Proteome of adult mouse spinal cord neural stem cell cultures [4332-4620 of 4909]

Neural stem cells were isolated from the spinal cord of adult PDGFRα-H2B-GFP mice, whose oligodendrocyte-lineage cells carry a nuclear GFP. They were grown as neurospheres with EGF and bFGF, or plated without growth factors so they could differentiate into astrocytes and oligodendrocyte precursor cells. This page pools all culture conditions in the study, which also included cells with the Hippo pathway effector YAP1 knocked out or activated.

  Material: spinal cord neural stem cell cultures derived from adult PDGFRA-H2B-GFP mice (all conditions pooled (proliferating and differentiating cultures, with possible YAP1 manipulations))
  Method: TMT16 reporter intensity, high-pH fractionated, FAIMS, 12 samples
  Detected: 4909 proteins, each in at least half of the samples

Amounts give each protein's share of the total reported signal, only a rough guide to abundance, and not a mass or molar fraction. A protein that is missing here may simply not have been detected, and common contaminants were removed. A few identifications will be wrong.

rank	symbol	share (ppm)
4332	Pbk	9.9
4333	Mrps6	9.9
4334	Abhd2	9.9
4335	Rfx3	9.9
4336	Kmt2a	9.9
4337	Ccdc9	9.9
4338	Orc2	9.9
4339	Kif13a	9.8
4340	Mtmr6	9.8
4341	Nhsl1	9.8
4342	Ddx39a	9.8
4343	Znf622	9.8
4344	Hsd17b7	9.8
4345	Cnnm3	9.8
4346	Gpkow	9.7
4347	Irs2	9.7
4348	Rcor2	9.7
4349	Hmg20a	9.7
4350	Kif5c	9.7
4351	Rpf1	9.7
4352	Trip4	9.7
4353	Atp6v0a2	9.7
4354	Sptlc2	9.6
4355	Atp9a	9.6
4356	Tbc1d7	9.6
4357	Myo1e	9.5
4358	Wdtc1	9.5
4359	Plxnb3	9.5
4360	Wrnip1	9.5
4361	Fmn2	9.5
4362	Pum1	9.5
4363	Rimoc1	9.4
4364	Trappc3	9.4
4365	Cyb5a	9.4
4366	Dennd11	9.4
4367	Cdc27	9.4
4368	Rgs20	9.3
4369	Slc9a1	9.2
4370	Ppp1r9a	9.2
4371	Gtf2f1	9.2
4372	Wdr41	9.2
4373	Nedd4l	9.1
4374	Tasor	9.1
4375	Edil3	9.1
4376	Psen1	9.1
4377	Unc119	9.1
4378	Scyl2	9.1
4379	Med27	9
4380	Enpep	9
4381	Dph1	9
4382	Ormdl1	9
4383	Znf706	9
4384	Smc6	9
4385	Znf830	9
4386	Q8C3W1	8.9
4387	Rhob	8.9
4388	Txndc17	8.9
4389	Znf740	8.9
4390	Gmppa	8.9
4391	Ddi2	8.9
4392	Cop1	8.8
4393	Q8K207	8.8
4394	Zng1	8.8
4395	Bcl7a	8.8
4396	Baz1a	8.8
4397	Mtmr1	8.7
4398	Lrsam1	8.7
4399	Srebf2	8.7
4400	Slc30a6	8.7
4401	Ints12	8.7
4402	Mlycd	8.7
4403	Pdlim4	8.6
4404	Dhcr24	8.6
4405	St7/St7l	8.6
4406	Man2c1	8.6
4407	Tsc2	8.6
4408	App	8.6
4409	Glmn	8.6
4410	Urb2	8.5
4411	Prpf40b	8.5
4412	Mrps18b	8.5
4413	Eif4e2	8.5
4414	Maea	8.5
4415	Gls	8.5
4416	Rbm42	8.5
4417	Ccdc85c	8.4
4418	Arhgap42	8.4
4419	Fars2	8.4
4420	Ak5	8.4
4421	Ephb2	8.4
4422	Septin6	8.4
4423	Mapk7	8.3
4424	Mrpl2	8.3
4425	Nhp2	8.2
4426	Mad2l2	8.2
4427	Rasal2	8.2
4428	Timmdc1	8.2
4429	Fbxo6	8.1
4430	Micu2	8.1
4431	Arfip2	8.1
4432	Ralgapb	8.1
4433	Gopc	8.1
4434	Ngly1	8.1
4435	Bop1	8.1
4436	Mapkapk2	7.9
4437	Rbms2	7.9
4438	Pcf11	7.9
4439	Nudt19	7.9
4440	Washc3	7.9
4441	Ctsc	7.9
4442	Ophn1	7.8
4443	Wdr20	7.8
4444	Mdp1	7.7
4445	Imp4	7.7
4446	Bicd1	7.7
4447	Timm29	7.7
4448	Haus7	7.7
4449	Pias2	7.7
4450	Daam1	7.7
4451	Nf2	7.7
4452	Rpap1	7.7
4453	Plod3	7.6
4454	Dhx57	7.6
4455	Slc23a2	7.6
4456	Ubr7	7.6
4457	Pde4b	7.6
4458	Tpgs1	7.6
4459	Txndc9	7.6
4460	Slc15a2	7.5
4461	Stard7	7.5
4462	Trim56	7.5
4463	Samd1	7.5
4464	Pdcl	7.5
4465	Rnf213	7.5
4466	Nol4l	7.5
4467	Bcar1	7.4
4468	Pex1	7.4
4469	Zfp644	7.4
4470	Snx4	7.4
4471	Rigi	7.4
4472	Mbtd1	7.4
4473	Sidt2	7.4
4474	Pole3	7.3
4475	Cdk5rap2	7.3
4476	Pid1	7.3
4477	Mocs2	7.3
4478	Trnau1ap	7.3
4479	Mrps21	7.3
4480	Ilvbl	7.2
4481	Rasa2	7.2
4482	Coa6	7.2
4483	Kdm2b	7.2
4484	Cln5	7.2
4485	Ap3s1	7.2
4486	Tgs1	7.2
4487	Prrc2b	7.1
4488	Fnbp4	7.1
4489	Slc2a13	7.1
4490	Dgkz	7.1
4491	Fbxl18	7.1
4492	Kdm5a	7.1
4493	Tax1bp1	7.1
4494	Madd	7.1
4495	Robo2	7
4496	Ankrd44	7
4497	Ttc3	7
4498	Mblac2	7
4499	Katnb1	7
4500	Jam2	7
4501	Sez6	7
4502	Q3U6N9	6.9
4503	Vrk3	6.9
4504	Nr2f1/Nr2f2	6.9
4505	Prr14	6.9
4506	Fsaf1	6.9
4507	Kcnip3	6.9
4508	Pik3c3	6.9
4509	Vma22	6.8
4510	Chst2	6.8
4511	Sptlc1	6.8
4512	Pdzd11	6.8
4513	Adat1	6.8
4514	Taf6	6.8
4515	Diaph2	6.7
4516	Elovl1	6.7
4517	Plxna1	6.7
4518	Fbxw8	6.7
4519	Cxxc1	6.7
4520	Akap13	6.7
4521	Acap3	6.7
4522	Kif11	6.6
4523	Slc8a1	6.6
4524	Luzp1	6.6
4525	Inpp5b	6.6
4526	Dhx8	6.6
4527	Gamt	6.6
4528	Tacc2	6.6
4529	Coasy	6.6
4530	Rfc2	6.6
4531	Zfc3h1	6.6
4532	Ccnt2	6.6
4533	Bag4	6.6
4534	Fkbp7	6.6
4535	Cog8	6.5
4536	Ddhd1	6.5
4537	Dync2li1	6.5
4538	Kctd10/Tnfaip1/Kctd13	6.5
4539	Psmg2	6.5
4540	Degs1	6.5
4541	Gtf2h2	6.5
4542	Cast	6.5
4543	Usp35	6.5
4544	Bmp2k	6.4
4545	Ppp1r18	6.4
4546	Thnsl2	6.4
4547	R3hcc1	6.4
4548	Rdh14	6.4
4549	Pnisr	6.4
4550	Cops8	6.3
4551	Retsat	6.3
4552	Hspb1	6.3
4553	Atp1a3	6.3
4554	Pals2	6.3
4555	Rpp38	6.3
4556	Znf260	6.3
4557	Atg5	6.3
4558	Abhd17b	6.3
4559	Acsl1	6.3
4560	Tlcd1	6.2
4561	Ppp1r14c	6.2
4562	Phax	6.2
4563	Arl15	6.2
4564	L2hgdh	6.2
4565	Sgf29	6.1
4566	Pcnt	6.1
4567	Nadk	6.1
4568	Pak1	6.1
4569	Tbc1d13	6.1
4570	Zwilch	6.1
4571	Pithd1	6
4572	Rabl2	6
4573	Phf21a	6
4574	Vcam1	6
4575	Prkab1	6
4576	Engase	5.9
4577	Jakmip2	5.9
4578	Emp2	5.9
4579	Rsrc1	5.9
4580	Lamtor3	5.9
4581	Tspan14	5.9
4582	Znf280c	5.8
4583	Acad8	5.8
4584	Cbx6	5.8
4585	Pmm1	5.8
4586	Garem2	5.8
4587	Nsa2	5.8
4588	Ube2f/Ube2fb	5.8
4589	Rab28	5.7
4590	Arhgap18	5.7
4591	Mical3	5.7
4592	Vps37c	5.7
4593	Tm7sf3	5.7
4594	Cbx2	5.7
4595	Muc3a	5.7
4596	Camsap1	5.6
4597	Usp40	5.6
4598	Ndufb8	5.6
4599	Os9	5.6
4600	Lamb2	5.6
4601	Dcun1d2	5.6
4602	Nbr1	5.6
4603	Qrsl1	5.6
4604	Rgl2	5.6
4605	Tp53bp2	5.5
4606	Tmem229a	5.5
4607	Sap130	5.5
4608	Mpv17	5.5
4609	Tpcn1	5.5
4610	Irgm1	5.4
4611	Mast2/Mast3	5.4
4612	Brd9	5.4
4613	Zfp362	5.4
4614	2410002F23Rik	5.4
4615	Pts	5.4
4616	Hycc1	5.4
4617	Endod1	5.4
4618	Dpcd	5.3
4619	Depdc5	5.3
4620	Akap8l	5.2